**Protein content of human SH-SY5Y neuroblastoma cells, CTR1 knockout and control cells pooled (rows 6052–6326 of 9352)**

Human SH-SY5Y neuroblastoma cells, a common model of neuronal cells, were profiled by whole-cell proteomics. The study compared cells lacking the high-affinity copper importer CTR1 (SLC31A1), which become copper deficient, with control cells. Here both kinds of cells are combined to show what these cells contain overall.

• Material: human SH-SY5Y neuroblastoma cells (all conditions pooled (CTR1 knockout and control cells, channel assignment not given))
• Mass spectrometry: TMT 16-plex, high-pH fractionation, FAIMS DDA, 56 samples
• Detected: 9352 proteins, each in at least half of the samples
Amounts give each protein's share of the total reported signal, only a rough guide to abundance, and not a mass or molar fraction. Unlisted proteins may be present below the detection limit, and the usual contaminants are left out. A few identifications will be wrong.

6052. SORBS2, Sorbin and SH3 domain-containing protein 2 | 17 ppm
6053. SLC25A29, Mitochondrial basic amino acids transporter | 17 ppm
6054. NME6, Nucleoside diphosphate kinase 6 | 17 ppm
6055. PLSCR3, Phospholipid scramblase 3 | 17 ppm
6056. PTPRA, Receptor-type tyrosine-protein phosphatase alpha | 17 ppm
6057. SOWAHC, Ankyrin repeat domain-containing protein SOWAHC | 17 ppm
6058. ZNF280D, Zinc finger protein 280D | 17 ppm
6059. CPPED1, Serine/threonine-protein phosphatase CPPED1 | 17 ppm
6060. MAP3K2, Mitogen-activated protein kinase kinase kinase 2 | 17 ppm
6061. INPP5A, Inositol polyphosphate-5-phosphatase A | 17 ppm
6062. UBE2D1, Ubiquitin-conjugating enzyme E2 D1 | 17 ppm
6063. COL18A1, Collagen alpha-1(XVIII) chain | 17 ppm
6064. SEC11C, Signal peptidase complex catalytic subunit SEC11C | 17 ppm
6065. TRIM37, E3 ubiquitin-protein ligase TRIM37 | 17 ppm
6066. IRAK4, Interleukin-1 receptor-associated kinase 4 | 17 ppm
6067. SMTN, Smoothelin | 17 ppm
6068. MAPK10, Mitogen-activated protein kinase 10 | 17 ppm
6069. PYROXD1, Pyridine nucleotide-disulfide oxidoreductase domain-containing protein 1 | 17 ppm
6070. OGFOD3, 2-oxoglutarate and iron-dependent oxygenase domain-containing protein 3 | 17 ppm
6071. CCNL1, Cyclin-L1 | 17 ppm
6072. TNIK, TRAF2 and NCK-interacting protein kinase | 17 ppm
6073. FAM13A, Protein FAM13A | 17 ppm
6074. PTGR1, Prostaglandin reductase 1 | 17 ppm
6075. FNIP1, Folliculin-interacting protein 1 | 17 ppm
6076. ELOVL5, Very long chain fatty acid elongase 5 | 17 ppm
6077. ZNFX1, NFX1-type zinc finger-containing protein 1 | 17 ppm
6078. SRCIN1, SRC kinase signaling inhibitor 1 | 17 ppm
6079. PWWP2A, PWWP domain-containing protein 2A | 17 ppm
6080. SMIM26, Small integral membrane protein 26 | 17 ppm
6081. ZNF827, Zinc finger protein 827 | 17 ppm
6082. BLOC1S4, Biogenesis of lysosome-related organelles complex 1 subunit 4 | 17 ppm
6083. YAP1, Transcriptional coactivator YAP1 | 17 ppm
6084. INIP, SOSS complex subunit C | 17 ppm
6085. TMEM192, Transmembrane protein 192 | 17 ppm
6086. EYA3, Protein phosphatase EYA3 | 17 ppm
6087. TMEM63B, Mechanosensitive cation channel TMEM63B | 17 ppm
6088. TDRP, Testis development-related protein | 17 ppm
6089. NDUFA11, NADH dehydrogenase [ubiquinone] 1 alpha subcomplex subunit 11 | 17 ppm
6090. CDC26, Anaphase-promoting complex subunit CDC26 | 17 ppm
6091. PDCD2L, Programmed cell death protein 2-like | 17 ppm
6092. ING3, Inhibitor of growth protein 3 | 17 ppm
6093. LYRM4, LYR motif-containing protein 4 | 17 ppm
6094. MTG2, Mitochondrial ribosome-associated GTPase 2 | 17 ppm
6095. NFKBIE, NF-kappa-B inhibitor epsilon | 17 ppm
6096. TRMT10A, tRNA methyltransferase 10 homolog A | 17 ppm
6097. NDUFA5, NADH dehydrogenase [ubiquinone] 1 alpha subcomplex subunit 5 | 17 ppm
6098. TOM1, Target of Myb1 membrane trafficking protein | 17 ppm
6099. SNX25, Sorting nexin-25 | 17 ppm
6100. GLRX, Glutaredoxin-1 | 17 ppm
6101. RABAC1, Prenylated Rab acceptor protein 1 | 17 ppm
6102. PHKG2, Phosphorylase b kinase gamma catalytic chain, liver/testis isoform | 17 ppm
6103. FBH1, F-box DNA helicase 1 | 17 ppm
6104. HDHD3, Haloacid dehalogenase-like hydrolase domain-containing protein 3 | 17 ppm
6105. STK32C, Serine/threonine-protein kinase 32C | 17 ppm
6106. AMBRA1, Activating molecule in BECN1-regulated autophagy protein 1 | 17 ppm
6107. DSTYK, Dual serine/threonine and tyrosine protein kinase | 17 ppm
6108. UQCC6, Ubiquinol-cytochrome c reductase complex assembly factor 6 | 17 ppm
6109. ROR2, Tyrosine-protein kinase transmembrane receptor ROR2 | 17 ppm
6110. VMA22, Vacuolar ATPase assembly protein VMA22 | 17 ppm
6111. SNAPC4, snRNA-activating protein complex subunit 4 | 17 ppm
6112. PECR, Peroxisomal trans-2-enoyl-CoA reductase | 17 ppm
6113. CAMKK2, Calcium/calmodulin-dependent protein kinase kinase 2 | 17 ppm
6114. OSCP1, Protein OSCP1 | 17 ppm
6115. ITM2C, Integral membrane protein 2C | 17 ppm
6116. AMZ2, Archaemetzincin-2 | 17 ppm
6117. CASTOR2, Cytosolic arginine sensor for mTORC1 subunit 2 | 17 ppm
6118. ARHGAP6, Rho GTPase-activating protein 6 | 17 ppm
6119. PEX16, Peroxisomal membrane protein PEX16 | 17 ppm
6120. RAP2B, Ras-related protein Rap-2b | 17 ppm
6121. CLU, Clusterin | 17 ppm
6122. IFT22, Intraflagellar transport protein 22 homolog | 17 ppm
6123. CRTC2, CREB-regulated transcription coactivator 2 | 17 ppm
6124. GPC1, Glypican-1 | 17 ppm
6125. CAPN6, Calpain-6 | 17 ppm
6126. MID1, E3 ubiquitin-protein ligase Midline-1 | 17 ppm
6127. SCN9A, Sodium channel protein type 9 subunit alpha | 17 ppm
6128. NFKBIB, NF-kappa-B inhibitor beta | 17 ppm
6129. DIRAS1, GTP-binding protein Di-Ras1 | 17 ppm
6130. TLK1, Serine/threonine-protein kinase tousled-like 1 | 17 ppm
6131. BAD, Bcl2-associated agonist of cell death | 17 ppm
6132. EFNB3, Ephrin-B3 | 17 ppm
6133. USP46, Ubiquitin carboxyl-terminal hydrolase 46 | 17 ppm
6134. CLMP, CXADR-like membrane protein | 17 ppm
6135. PUDP, Pseudouridine-5'-phosphatase | 17 ppm
6136. KGD4, Alpha-ketoglutarate dehydrogenase component 4 | 17 ppm
6137. CHKA, Choline kinase alpha | 17 ppm
6138. AKAP10, A-kinase anchor protein 10, mitochondrial | 16 ppm
6139. CMTR2, Cap-specific mRNA (nucleoside-2'-O-)-methyltransferase 2 | 16 ppm
6140. IQCJ-SCHIP1, IQCJ-SCHIP1 readthrough transcript protein | 16 ppm
6141. AUH, Methylglutaconyl-CoA hydratase, mitochondrial | 16 ppm
6142. GUSB, Beta-glucuronidase | 16 ppm
6143. TMEM167B, Protein kish-B | 16 ppm
6144. SPIN2B, Spindlin-2B | 16 ppm
6145. BIRC5, Baculoviral IAP repeat-containing protein 5 | 16 ppm
6146. DCUN1D3, DCN1-like protein 3 | 16 ppm
6147. KIF5A, Kinesin heavy chain isoform 5A | 16 ppm
6148. LRRC42, Leucine-rich repeat-containing protein 42 | 16 ppm
6149. ZNF852, Zinc finger protein 852 | 16 ppm
6150. POM121C, Nuclear envelope pore membrane protein POM 121C | 16 ppm
6151. UBA52, Ubiquitin-ribosomal protein eL40 fusion protein | 16 ppm
6152. TFE3, Transcription factor E3 | 16 ppm
6153. EMC6, ER membrane protein complex subunit 6 | 16 ppm
6154. ZNF131, Zinc finger protein 131 | 16 ppm
6155. CNTLN, Centlein | 16 ppm
6156. SPIRE1, Protein spire homolog 1 | 16 ppm
6157. PLEKHH3, Pleckstrin homology domain-containing family H member 3 | 16 ppm
6158. FUT11, GDP-fucose protein O-fucosyltransferase 4 | 16 ppm
6159. APOE, Apolipoprotein E | 16 ppm
6160. FANCG, Fanconi anemia group G protein | 16 ppm
6161. CTC1, CST complex subunit CTC1 | 16 ppm
6162. DNAL1, Dynein axonemal light chain 1 | 16 ppm
6163. MEA1, Male-enhanced antigen 1 | 16 ppm
6164. GPC3, Glypican-3 | 16 ppm
6165. NANP, N-acylneuraminate-9-phosphatase | 16 ppm
6166. POLI, DNA polymerase iota | 16 ppm
6167. UCK1, Uridine-cytidine kinase 1 | 16 ppm
6168. GAB1, GRB2-associated-binding protein 1 | 16 ppm
6169. SNX29, Sorting nexin-29 | 16 ppm
6170. CHPF, Chondroitin sulfate synthase 2 | 16 ppm
6171. ELP5, Elongator complex protein 5 | 16 ppm
6172. MEX3B, RNA-binding protein MEX3B | 16 ppm
6173. ELAVL2, ELAV-like protein 2 | 16 ppm
6174. TIMM29, Mitochondrial import inner membrane translocase subunit Tim29 | 16 ppm
6175. USP54, Ubiquitin carboxyl-terminal hydrolase 54 | 16 ppm
6176. PDIA2, Protein disulfide-isomerase A2 | 16 ppm
6177. SMAD5, Mothers against decapentaplegic homolog 5 | 16 ppm
6178. MIER3, Mesoderm induction early response protein 3 | 16 ppm
6179. UBAP1, Ubiquitin-associated protein 1 | 16 ppm
6180. PLEKHO1, Pleckstrin homology domain-containing family O member 1 | 16 ppm
6181. BTN2A1, Butyrophilin subfamily 2 member A1 | 16 ppm
6182. TMEM165, Putative divalent cation/proton antiporter TMEM165 | 16 ppm
6183. HUS1, Checkpoint protein HUS1 | 16 ppm
6184. MPDU1, Mannose-P-dolichol utilization defect 1 protein | 16 ppm
6185. GAS2L1, GAS2-like protein 1 | 16 ppm
6186. ACD, Adrenocortical dysplasia protein homolog | 16 ppm
6187. PGAP1, GPI inositol-deacylase | 16 ppm
6188. CHFR, E3 ubiquitin-protein ligase CHFR | 16 ppm
6189. NUDT2, Bis(5'-nucleosyl)-tetraphosphatase [asymmetrical] | 16 ppm
6190. RNF185, E3 ubiquitin-protein ligase RNF185 | 16 ppm
6191. MRPL55, Large ribosomal subunit protein mL55 | 16 ppm
6192. TPBG, Trophoblast glycoprotein | 16 ppm
6193. ALG9, Alpha-1,2-mannosyltransferase ALG9 | 16 ppm
6194. PUS10, tRNA pseudouridine synthase Pus10 | 16 ppm
6195. IFT52, Intraflagellar transport protein 52 homolog | 16 ppm
6196. MBTPS2, Membrane-bound transcription factor site-2 protease | 16 ppm
6197. PET100, Protein PET100 homolog, mitochondrial | 16 ppm
6198. MYORG, Myogenesis-regulating glycosidase | 16 ppm
6199. MTRF1L, Peptide chain release factor 1-like, mitochondrial | 16 ppm
6200. CNKSR3, Connector enhancer of kinase suppressor of ras 3 | 16 ppm
6201. NSMCE4A, Non-structural maintenance of chromosomes element 4 homolog A | 16 ppm
6202. RASSF3, Ras association domain-containing protein 3 | 16 ppm
6203. MOXD1, DBH-like monooxygenase protein 1 | 16 ppm
6204. AHDC1, Transcription factor Gibbin | 16 ppm
6205. SP110, Sp110 nuclear body protein | 16 ppm
6206. STX2, Syntaxin-2 | 16 ppm
6207. CDCA7, Cell division cycle-associated protein 7 | 16 ppm
6208. SGO1, Shugoshin 1 | 16 ppm
6209. TSEN54, tRNA-splicing endonuclease subunit Sen54 | 16 ppm
6210. TP53, Cellular tumor antigen p53 | 16 ppm
6211. ZNF445, Zinc finger protein 445 | 16 ppm
6212. IER3IP1, Immediate early response 3-interacting protein 1 | 16 ppm
6213. TBC1D8, TBC1 domain family member 8 | 16 ppm
6214. PDGFRB, Platelet-derived growth factor receptor beta | 16 ppm
6215. CCDC186, Coiled-coil domain-containing protein 186 | 16 ppm
6216. ITGA4, Integrin alpha-4 | 16 ppm
6217. DHRS1, Dehydrogenase/reductase SDR family member 1 | 16 ppm
6218. FOXRED2, FAD-dependent oxidoreductase domain-containing protein 2 | 16 ppm
6219. NFATC2IP, NFATC2-interacting protein | 16 ppm
6220. KLHDC2, Kelch domain-containing protein 2 | 16 ppm
6221. C6orf47, Uncharacterized protein C6orf47 | 16 ppm
6222. DMAC2L, ATP synthase subunit s, mitochondrial | 16 ppm
6223. ANAPC16, Anaphase-promoting complex subunit 16 | 16 ppm
6224. ANKRD27, Ankyrin repeat domain-containing protein 27 | 16 ppm
6225. SORL1, Sortilin-related receptor | 16 ppm
6226. TM7SF2, Delta(14)-sterol reductase TM7SF2 | 16 ppm
6227. GNAZ, Guanine nucleotide-binding protein G(z) subunit alpha | 16 ppm
6228. PDE6D, Retinal rod rhodopsin-sensitive cGMP 3',5'-cyclic phosphodiesterase subunit delta | 16 ppm
6229. TARS3, Threonine--tRNA ligase 2, cytoplasmic | 16 ppm
6230. ATG2A, Autophagy-related protein 2 homolog A | 16 ppm
6231. TPGS1, Tubulin polyglutamylase complex subunit 1 | 16 ppm
6232. PANX1, Pannexin-1 | 16 ppm
6233. COL6A2, Collagen alpha-2(VI) chain | 16 ppm
6234. ZC3H12C, Probable ribonuclease ZC3H12C | 15 ppm
6235. SLC2A13, Proton myo-inositol cotransporter | 15 ppm
6236. POMGNT2, Protein O-linked-mannose beta-1,4-N-acetylglucosaminyltransferase 2 | 15 ppm
6237. MUL1, Mitochondrial ubiquitin ligase activator of NFKB 1 | 15 ppm
6238. PARD6G, Partitioning defective 6 homolog gamma | 15 ppm
6239. KCNH1, Voltage-gated delayed rectifier potassium channel KCNH1 | 15 ppm
6240. SH2B1, SH2B adapter protein 1 | 15 ppm
6241. DNAAF2, Protein kintoun | 15 ppm
6242. NCBP2AS2, Protein NCBP2AS2 | 15 ppm
6243. CORO2A, Coronin-2A | 15 ppm
6244. GREB1, Protein GREB1 | 15 ppm
6245. REEP2, Receptor expression-enhancing protein 2 | 15 ppm
6246. RNF13, E3 ubiquitin-protein ligase RNF13 | 15 ppm
6247. THTPA, Thiamine-triphosphatase | 15 ppm
6248. CPEB4, Cytoplasmic polyadenylation element-binding protein 4 | 15 ppm
6249. FAT4, Protocadherin Fat 4 | 15 ppm
6250. RUNDC1, RUN domain-containing protein 1 | 15 ppm
6251. DNAJC17, DnaJ homolog subfamily C member 17 | 15 ppm
6252. TRAPPC2B, Trafficking protein particle complex subunit 2B | 15 ppm
6253. CRY1, Cryptochrome-1 | 15 ppm
6254. ADCY6, Adenylate cyclase type 6 | 15 ppm
6255. SDCCAG8, Serologically defined colon cancer antigen 8 | 15 ppm
6256. PHF20, PHD finger protein 20 | 15 ppm
6257. TNFAIP8, Tumor necrosis factor alpha-induced protein 8 | 15 ppm
6258. USP40, Ubiquitin carboxyl-terminal hydrolase 40 | 15 ppm
6259. TAB3, TGF-beta-activated kinase 1 and MAP3K7-binding protein 3 | 15 ppm
6260. CEND1, Cell cycle exit and neuronal differentiation protein 1 | 15 ppm
6261. RNF139, E3 ubiquitin-protein ligase RNF139 | 15 ppm
6262. TRPM7, Transient receptor potential cation channel subfamily M member 7 | 15 ppm
6263. ZCCHC7, Zinc finger CCHC domain-containing protein 7 | 15 ppm
6264. MAST1, Microtubule-associated serine/threonine-protein kinase 1 | 15 ppm
6265. PPFIA3, Liprin-alpha-3 | 15 ppm
6266. TMEM35A, Novel acetylcholine receptor chaperone | 15 ppm
6267. GALNT11, Polypeptide N-acetylgalactosaminyltransferase 11 | 15 ppm
6268. ASB9, Ankyrin repeat and SOCS box protein 9 | 15 ppm
6269. BORCS6, BLOC-1-related complex subunit 6 | 15 ppm
6270. FAM171A1, Protein FAM171A1 | 15 ppm
6271. KLHL26, Kelch-like protein 26 | 15 ppm
6272. TMEM237, Transmembrane protein 237 | 15 ppm
6273. LCP1, Plastin-2 | 15 ppm
6274. KIF18A, Kinesin-like protein KIF18A | 15 ppm
6275. CENPS, Centromere protein S | 15 ppm
6276. PAPSS2, Bifunctional 3'-phosphoadenosine 5'-phosphosulfate synthase 2 | 15 ppm
6277. PAN3, PAN2-PAN3 deadenylation complex subunit PAN3 | 15 ppm
6278. PLXNB1, Plexin-B1 | 15 ppm
6279. GPR107, Protein GPR107 | 15 ppm
6280. ZFX, Zinc finger X-chromosomal protein | 15 ppm
6281. ATRIP, ATR-interacting protein | 15 ppm
6282. ZNF195, Zinc finger protein 195 | 15 ppm
6283. ALG6, Dolichyl pyrophosphate Man9GlcNAc2 alpha-1,3-glucosyltransferase | 15 ppm
6284. RHBDD2, Rhomboid domain-containing protein 2 | 15 ppm
6285. LPCAT3, Lysophospholipid acyltransferase 5 | 15 ppm
6286. KAT5, Histone acetyltransferase KAT5 | 15 ppm
6287. KPTN, KICSTOR complex protein kaptin | 15 ppm
6288. CYP2U1, Cytochrome P450 2U1 | 15 ppm
6289. WRAP73, WD repeat-containing protein WRAP73 | 15 ppm
6290. ASRGL1, Isoaspartyl peptidase/L-asparaginase | 15 ppm
6291. SENP5, Sentrin-specific protease 5 | 15 ppm
6292. TUBB4A, Tubulin beta-4A chain | 15 ppm
6293. PITPNM1, Membrane-associated phosphatidylinositol transfer protein 1 | 15 ppm
6294. ALG13, UDP-N-acetylglucosamine transferase subunit ALG13 | 15 ppm
6295. LMTK2, Serine/threonine-protein kinase LMTK2 | 15 ppm
6296. CEBPZOS, Protein CEBPZOS | 15 ppm
6297. CRADD, Death domain-containing protein CRADD | 15 ppm
6298. SKA1, SKA complex subunit 1 | 15 ppm
6299. RNF7, RING-box protein 2 | 15 ppm
6300. E2F3, Transcription factor E2F3 | 15 ppm
6301. PPP2R5B, Serine/threonine-protein phosphatase 2A 56 kDa regulatory subunit beta isoform | 15 ppm
6302. MAN1A1, Mannosyl-oligosaccharide 1,2-alpha-mannosidase IA | 15 ppm
6303. TACC2, Transforming acidic coiled-coil-containing protein 2 | 15 ppm
6304. PIGA, Phosphatidylinositol N-acetylglucosaminyltransferase subunit A | 15 ppm
6305. EPB41L2, Band 4.1-like protein 2 | 15 ppm
6306. SOS2, Son of sevenless homolog 2 | 15 ppm
6307. AMN1, Protein AMN1 homolog | 15 ppm
6308. SNAPC3, snRNA-activating protein complex subunit 3 | 15 ppm
6309. SCARB1, Scavenger receptor class B member 1 | 15 ppm
6310. EPS8, Epidermal growth factor receptor kinase substrate 8 | 15 ppm
6311. MED26, Mediator of RNA polymerase II transcription subunit 26 | 15 ppm
6312. SLC7A6OS, Probable RNA polymerase II nuclear localization protein SLC7A6OS | 15 ppm
6313. POC1B, POC1 centriolar protein homolog B | 15 ppm
6314. MED31, Mediator of RNA polymerase II transcription subunit 31 | 15 ppm
6315. WDR62, WD repeat-containing protein 62 | 15 ppm
6316. MLLT11, Protein AF1q | 15 ppm
6317. RTTN, Rotatin | 15 ppm
6318. TRPT1, tRNA 2'-phosphotransferase 1 | 15 ppm
6319. CHCHD2P9, Putative coiled-coil-helix-coiled-coil-helix domain-containing protein CHCHD2P9, mitochondrial | 15 ppm
6320. OSTM1, Osteopetrosis-associated transmembrane protein 1 | 15 ppm
6321. SNX14, Sorting nexin-14 | 15 ppm
6322. ANKRD45, Ankyrin repeat domain-containing protein 45 | 15 ppm
6323. DESI1, Desumoylating isopeptidase 1 | 15 ppm
6324. BBS2, BBSome complex member BBS2 | 15 ppm
6325. QPCTL, Glutaminyl-peptide cyclotransferase-like protein | 15 ppm
6326. ING2, Inhibitor of growth protein 2 | 15 ppm